**Homo sapiens GSTM1 Glutathione S-transferase Mu 1 [P09488] (entries 1 to 207 of 414)**

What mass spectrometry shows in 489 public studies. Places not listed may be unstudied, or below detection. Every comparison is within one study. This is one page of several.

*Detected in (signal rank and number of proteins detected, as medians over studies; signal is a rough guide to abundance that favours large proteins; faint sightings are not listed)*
- MDA-MB-415 cells: rank 84 of 4000 (1 study)
- adrenal gland: rank 140 of 3600 (1 study)
- primary hepatocytes: rank 180 of 3300 (2 studies, 48 to 300)
- cultured adipocytes: rank 300 of 6000 (1 study)
- hepatocytes: rank 240 of 3500 (5 studies, 81 to 540)
- hepatocyte spheroids: rank 260 of 3400 (2 studies, 180 to 350)
- urinary bladder: rank 340 of 4600 (1 study)
- diffuse intrinsic pontine glioma cells: rank 320 of 3800 (1 study)
- dermal interstitial fluid: rank 210 of 1300 (1 study)
- liver: rank 400 of 4800 (18 studies, middle half 270 to 500)
- type 2 skeletal muscle fibers: rank 270 of 1900 (1 study)
- sperm: rank 370 of 3200 (6 studies, 210 to 2400)
- pheochromocytoma cells: rank 420 of 3600 (1 study)
- A673 cells: rank 540 of 5900 (2 studies, 260 to 820)
- seminal plasma: rank 200 of 780 (1 study)
- subcutaneous adipose tissue: rank 440 of 3900 (3 studies, 370 to 840)
- prefrontal cortex: rank 300 of 1600 (1 study)
- visceral adipose tissue: rank 300 of 1600 (1 study)
- type 1 skeletal muscle fibers: rank 330 of 1900 (1 study)
- medulla oblongata: rank 480 of 2900 (1 study)
- testis: rank 680 of 5700 (1 study)
- vagina (microbial community with Homo sapiens): rank 210 of 520 (1 study)
- high-grade glioma: rank 650 of 4600 (1 study)
- anterior lens capsule: rank 750 of 5500 (1 study)
- THP-1 cells (Homo sapiens with Semliki Forest virus): rank 710 of 4900 (1 study)
- skeletal muscle fibers: rank 510 of 2400 (3 studies, 460 to 1100)
- fibroblasts (Homo sapiens with human cytomegalovirus): rank 850 of 6600 (1 study)
- cholangiocytes: rank 920 of 7500 (1 study)
- SK-HEP-1 cells: rank 640 of 3600 (1 study)
- HFFF-TERT fibroblasts (Homo sapiens with Human betaherpesvirus 5): rank 910 of 7000 (2 studies, 860 to 950)
- MOLT-4 cells: rank 830 of 5600 (2 studies, 560 to 1100)
- heart: rank 740 of 4200 (3 studies, 480 to 1700)
- AGS cells: rank 850 of 5300 (3 studies, 760 to 2600)
- colon goblet cells: rank 980 of 6800 (1 study)
- skeletal muscle: rank 560 of 2200 (15 studies, middle half 380 to 970)
- GAMG cells: rank 1000 of 6600 (1 study)
- ovary: rank 750 of 3600 (2 studies, 320 to 1200)
- HFFF2 cells: rank 1000 of 6700 (1 study)
- H460 cells: rank 680 of 3000 (1 study)
- PSN1 cells: rank 1200 of 8900 (1 study)
- A-498 cells: rank 1100 of 7400 (1 study)
- LM3 cells: rank 920 of 5300 (1 study)
- adipose tissue mast cells: rank 690 of 3000 (1 study)
- femoral artery: rank 770 of 3600 (1 study)
- RD cells (Homo sapiens with Enterovirus A71): rank 650 of 2600 (1 study)
- neutrophils: rank 700 of 2900 (5 studies, 430 to 1000)
- hippocampus: rank 850 of 4100 (4 studies, 800 to 1600)
- skin fibroblasts: rank 860 of 4100 (4 studies, 690 to 2500)
- DU145 cells: rank 1100 of 6200 (2 studies, 770 to 1300)
- Kasumi-1 cells: rank 950 of 5000 (2 studies, 950 to 960)
- 143B cells: rank 910 of 4500 (1 study)
- blood neutrophils: rank 870 of 4100 (5 studies, 760 to 1000)
- TEX cells: rank 1100 of 6800 (1 study)
- synovial fibroblasts: rank 1100 of 6000 (1 study)
- HFFF-TERT fibroblasts (Homo sapiens with human cytomegalovirus): rank 1100 of 5800 (1 study)
- retina: rank 890 of 4100 (2 studies, 150 to 1600)
- ARPE-19 cells: rank 1300 of 8300 (1 study)
- muscle-tendon tissue: rank 760 of 3000 (1 study)
- low-density neutrophils: rank 810 of 3200 (1 study)
- carotid artery: rank 660 of 2200 (1 study)
- trigeminal ganglion: rank 680 of 2300 (1 study)
- pancreatic ductal adenocarcinoma xenograft (Homo sapiens with Mus musculus): rank 760 of 2800 (1 study)
- amygdala: rank 600 of 1700 (1 study)
- peripheral blood mononuclear cells: rank 1100 of 6300 (2 studies, 740 to 1600)
- head and neck squamous cell carcinoma tumor: rank 1400 of 9200 (1 study)
- THP-1 macrophages: rank 1100 of 5200 (6 studies, 860 to 2200)
- white matter: rank 890 of 3600 (3 studies, 460 to 1500)
- tonsil: rank 1100 of 5000 (1 study)
- temporal lobe: rank 930 of 3800 (1 study)
- dorsolateral prefrontal cortex: rank 820 of 2800 (1 study)
- skin: rank 900 of 3400 (3 studies, 790 to 2900)
- frontal cortex: rank 950 of 3700 (4 studies, 350 to 2200)
- cartilage: rank 390 of 620 (1 study)
- meningioma: rank 740 of 2100 (1 study)
- C-28/I2 cells: rank 990 of 3800 (1 study)
- kidney cortex: rank 1300 of 6200 (1 study)
- brain: rank 1100 of 4900 (4 studies, 840 to 2900)
- EOL-1 cells: rank 1200 of 5900 (1 study)
- stem cell-derived cardiomyocyte aggregates: rank 1000 of 4000 (1 study)
- olfactory bulb: rank 850 of 2700 (1 study)
- HPNE cells: rank 1200 of 4900 (1 study)
- mammary xenograft tumor (Homo sapiens with Mus musculus): rank 1500 of 8100 (1 study)
- exocrine pancreas: rank 1300 of 5800 (2 studies, 1200 to 1300)
- melanoma: rank 1400 of 7300 (3 studies, 1400 to 3200)
- RPE1 cells: rank 1200 of 5100 (2 studies, 370 to 2000)
- HEL cells: rank 1200 of 5500 (1 study)
- leukemic stem/progenitor cells: rank 1500 of 7800 (1 study)
- hESC-derived organoids: rank 1500 of 7200 (1 study)
- MO3.13 cells: rank 980 of 3200 (1 study)
- IMR-32 cells: rank 980 of 3200 (1 study)
- colon submucosa/wall: rank 950 of 3000 (1 study)
- kidney organoids: rank 1000 of 3500 (1 study)
- SeAx cells: rank 1000 of 3500 (1 study)
- appendix: rank 800 of 2000 (1 study)
- transplanted colon organoids: rank 1200 of 4700 (1 study)
- HEL92.1.7 cells: rank 1400 of 5800 (1 study)
- jejunal mucosa: rank 1400 of 6400 (1 study)
- KG-1a cells: rank 1400 of 6000 (1 study)
- dermal fibroblasts: rank 1300 of 5000 (4 studies, 930 to 3100)
- blood platelets: rank 1200 of 4100 (1 study)
- KCNR cells: rank 1700 of 8700 (1 study)
- HFFF-TERT fibroblasts: rank 1500 of 6900 (2 studies, 1300 to 1800)
- thoracic aorta: rank 1500 of 6800 (1 study)
- CD3+ T cells: rank 1000 of 3100 (1 study)
- HFFF2 cells (Homo sapiens with Human betaherpesvirus 5): rank 1600 of 6800 (1 study)
- microglia: rank 1600 of 7200 (1 study)
- platelets: rank 1100 of 3500 (3 studies, 1100 to 1500)
- SET-2 cells: rank 1500 of 5900 (1 study)
- thyroid gland: rank 1200 of 4000 (1 study)
- Jurkat cells: rank 1500 of 5900 (14 studies, middle half 1100 to 1600)
- metastatic pancreatic ductal adenocarcinoma tumor: rank 1600 of 7000 (1 study)
- OCI-AML5 cells: rank 1500 of 5900 (1 study)
- sputum: rank 1000 of 2600 (1 study)
- bone marrow: rank 1200 of 3800 (2 studies, 440 to 2000)
- HFFF-TERT fibroblasts (Homo sapiens with Vaccinia virus): rank 1700 of 6900 (2 studies, 1400 to 1900)
- RS4;11 cells: rank 1500 of 5800 (1 study)
- cerebellum: rank 1200 of 3600 (2 studies, 1200 to 1300)
- kidney endothelial cells: rank 1900 of 8500 (1 study)
- NT2-D1 cells: rank 1400 of 4800 (1 study)
- substantia nigra: rank 1100 of 2900 (2 studies, 610 to 1600)
- left atrium: rank 1500 of 5300 (1 study)
- U-87 MG cells: rank 1800 of 7400 (3 studies, 1400 to 4800)
- glomerulus: rank 790 of 1400 (2 studies, 420 to 1200)
- SEM cells: rank 1900 of 8100 (1 study)
- bronchoalveolar lavage fluid: rank 940 of 1900 (2 studies, 930 to 950)
- meninges: rank 1100 of 2400 (1 study)
- colorectal cancer organoid cells: rank 1500 of 4700 (2 studies, 860 to 2100)
- THP-1 macrophages (Homo sapiens with Vaccinia virus): rank 1900 of 7200 (1 study)
- thrombus: rank 1100 of 2300 (1 study)
- lentoid bodies: rank 2100 of 8700 (1 study)
- glioblastoma tumor: rank 1300 of 3100 (1 study)
- cardiac fibroblasts: rank 1400 of 3900 (1 study)
- B cells: rank 1600 of 4900 (2 studies, 810 to 2300)
- pluripotent stem cells: rank 1700 of 5600 (1 study)
- HepaRG cells: rank 1100 of 2200 (2 studies, 850 to 1300)
- RKO cells: rank 1700 of 5600 (6 studies, 620 to 3300)
- neural progenitor cells: rank 1800 of 6500 (2 studies, 1500 to 2200)
- MAST109 cells: rank 2100 of 8700 (1 study)
- left ventricle: rank 1600 of 5000 (3 studies, 1400 to 2100)
- activated CD4+ T cells: rank 1400 of 3400 (1 study)
- upper respiratory tract swabs (Homo sapiens with Severe acute respiratory syndrome coronavirus 2): rank 820 of 1200 (1 study)
- pancreatic islets: rank 2000 of 6900 (1 study)
- CD34+ bone marrow cells: rank 1500 of 4100 (1 study)
- tear fluid: rank 1300 of 3100 (3 studies, 1300 to 1700)
- tumor pericytes: rank 1800 of 5600 (1 study)
- RD cells: rank 2100 of 7700 (2 studies, 1300 to 2900)
- blood: rank 1400 of 3400 (1 study)
- ovarian tumor: rank 2100 of 7300 (3 studies, 1400 to 3100)
- lung endothelial cells: rank 2200 of 8500 (1 study)
- fibroblasts (Homo sapiens with Human betaherpesvirus 5): rank 2000 of 6900 (1 study)
- Hs 578T cells: rank 1800 of 5600 (2 studies, 1700 to 2000)
- carotid atherosclerotic plaque: rank 990 of 1600 (1 study)
- colon: rank 1600 of 4300 (5 studies, 780 to 3300)
- pancreatic tumor: rank 2200 of 7600 (1 study)
- BT-20 cells: rank 1600 of 4000 (1 study)
- NALM-6 cells: rank 2300 of 8100 (1 study)
- THP-1 cells: rank 1900 of 5900 (11 studies, middle half 1200 to 2200)
- bone marrow plasma cells: rank 2000 of 5900 (1 study)
- jejunal enterocytes: rank 2000 of 6200 (1 study)
- bone marrow mesenchymal stem cells: rank 1600 of 4000 (1 study)
- HT-1080 cells: rank 2100 of 6600 (4 studies, 1600 to 4100)
- pancreatic stroma: rank 1900 of 5300 (1 study)
- A2780 cells: rank 2300 of 7600 (2 studies, 2000 to 2500)
- renal proximal tubular epithelial cells (Homo sapiens with BK polyomavirus): rank 2300 of 7500 (1 study)
- valve interstitial cells: rank 2300 of 7600 (1 study)
- CD4+ T cells: rank 1800 of 4900 (2 studies, 1200 to 2500)
- circulating osteoprogenitor cells: rank 1400 of 2900 (1 study)
- glioblastoma stem cells: rank 1600 of 3400 (1 study)
- iPSC-derived microglia: rank 2100 of 6500 (3 studies, 380 to 4000)
- right ventricle myocardium: rank 1400 of 2600 (1 study)
- chronic lymphocytic leukemia cells: rank 1600 of 3600 (2 studies, 1100 to 2100)
- urine: rank 1300 of 2200 (3 studies, 1300 to 1400)
- KGN cells: rank 1600 of 3500 (1 study)
- skin organoid epidermis: rank 2300 of 7100 (1 study)
- fibroblastic foci: rank 1400 of 2700 (1 study)
- mobilized peripheral blood CD34+ cells: rank 2500 of 8300 (1 study)
- mesenchymal stem cells: rank 2000 of 5400 (2 studies, 1800 to 2300)
- OV81.2 cells: rank 2400 of 7200 (1 study)
- AMO-1 cells: rank 2000 of 5300 (1 study)
- T cells: rank 1900 of 4800 (4 studies, 830 to 2200)
- skeletal muscle myotubes: rank 1600 of 3400 (2 studies, 1400 to 1800)
- jejunal enteroids: rank 2300 of 6700 (1 study)
- A375 cells: rank 2200 of 6200 (10 studies, middle half 1800 to 2800)
- brain endothelial cells: rank 2600 of 8500 (1 study)
- uterine fluid: rank 1400 of 2400 (1 study)
- right atrium: rank 2100 of 5200 (2 studies, 1400 to 2800)
- Mast97 cells: rank 2700 of 8700 (1 study)
- spleen: rank 1600 of 3200 (1 study)
- exocrine pancreas parenchyma: rank 2200 of 5900 (1 study)
- myocardium: rank 2200 of 6000 (1 study)
- MDA-MB-231 cells: rank 1900 of 4400 (20 studies, middle half 1200 to 2400)
- cancer cell lines: rank 2500 of 7300 (1 study)
- 1321N1 cells: rank 3000 of 11000 (1 study)
- sonicate fluid: rank 1500 of 2700 (1 study)
- premotor cortex: rank 1800 of 3700 (1 study)
- MelJuso cells: rank 1700 of 3400 (1 study)
- breast: rank 1900 of 4200 (4 studies, 1000 to 2900)
- olfactory mucosa: rank 1700 of 3300 (1 study)
- myotubes: rank 2100 of 4800 (1 study)
- colon mucosa: rank 1700 of 3300 (3 studies, 1000 to 2100)
- middle temporal gyrus: rank 1700 of 3200 (1 study)
- esophagus: rank 2300 of 5900 (2 studies, 1400 to 3200)
- renal proximal tubular epithelial cells: rank 2600 of 7500 (1 study)
- MIA PaCa-2 cells: rank 2400 of 6100 (7 studies, 1300 to 3500)
- glioma stem cells: rank 2500 of 7000 (1 study)
- kidney tubular epithelial cells: rank 2900 of 9200 (1 study)
- H1944 cells: rank 1600 of 2700 (1 study)